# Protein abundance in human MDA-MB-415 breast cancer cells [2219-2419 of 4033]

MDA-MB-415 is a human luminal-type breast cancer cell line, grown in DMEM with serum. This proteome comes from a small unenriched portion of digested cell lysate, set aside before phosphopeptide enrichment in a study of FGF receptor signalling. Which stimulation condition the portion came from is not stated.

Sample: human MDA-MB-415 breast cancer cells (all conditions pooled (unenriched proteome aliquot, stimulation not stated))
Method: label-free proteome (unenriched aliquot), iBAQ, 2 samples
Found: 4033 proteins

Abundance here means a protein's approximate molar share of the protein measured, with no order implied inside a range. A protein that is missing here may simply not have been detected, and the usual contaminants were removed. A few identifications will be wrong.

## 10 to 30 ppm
AAGAB
AAMP
ABI1
ABLIM1
ACSS2
ADA
AKAP10
ALG2
ANXA11
ANXA4
ANXA7
ARMC1
ARPIN/AP3S2
ARRDC1
ASCC3
ASL
ATL2
BABAM1
BYSL
C8orf33
CAMK2D
CAST
CAVIN1
CDC5L
CDK9
CHCHD4
CHMP2B
CMTR1
COMMD10
CSTF2T
CTSZ
CUL1
CUL3
CUL5
DCP1A
DDB2
DDX21
DHRS7B
DHX16
DHX36
DLG3
DNAJB6
DOLPP1
DYNC1LI1
ECPAS
EDC4
EFL1
EGLN3/EGLN1
ELAPOR1
EMC3
EPB41L5
ERAP2
ESRP1
EXOSC5
EXOSC9
FAHD2A
FAM114A2
FBXO22
FHL1
FLAD1
FLYWCH2
FOXK1
GBF1
GBP1
GEMIN5
GHITM
GINS2
GINS4
GLDC
GOLGA2
GPD1
GTF2E1
HGH1
HSD17B8
HTATSF1
IK
ITGB5
L2HGDH
LAMTOR3
LASP1
LDAF1
LEMD3
LHPP
LLGL1
LMF1
LNPEP
LRBA
LRRFIP1
MAN1B1
MAOA
MAP7D3
MAPKAPK2
METAP1
METTL1
MGAT1
MIEN1
MMS19
MRPL37
MRPS14
MRPS2
MRPS31
MSH6
MTM1
MTX1
MVK
MYBBP1A
NAA25
NCAPD2
NCAPG
NCBP2
NDUFA2
NOB1
NQO2
NRBF2
NUP210
NUP43
NUP50
NUP58
PANK4
PAPSS1
PARN
PAXX
PCCB
PDCL3
PDHX
PDLIM4
PELP1
PFAS
PHKG2
PI4K2A
PIGT
PLBD2
POGLUT3
PPAT
PPID
PPP1R10
PSAP
PSMG2
PTRHD1
PUS1
PVR
QRSL1
RAB17
RAB35
RAB4A
RAD50
RANBP3
RAP1GDS1
RAP2B/RAP2A
RBM26
RBM7
RBMXL1
RETREG3
REXO2
RFC5
RIMOC1
RING1
RNMT
SAAL1
SAFB
SCRN3
SCYL1
SIL1
SKIC2
SLC25A22
SLC25A4
SLC44A1
SMAD2
SMYD3
SNX4
SPRYD7
SPTLC2
SRA1
SRPK1
SSU72
STK3
STXBP2
THOC1
THOP1
THRAP3
TIMM8B
TMA16
TMED5
TOR1B
TRAM1
TRAPPC4
TRIP11
TRIR
TRMT10C
TRMT6
TXLNA
UBAC2
UBQLN4
UROD
USP47
VPS26B
WDR5
YARS2
YIPF6
ZC3H15
ZPR1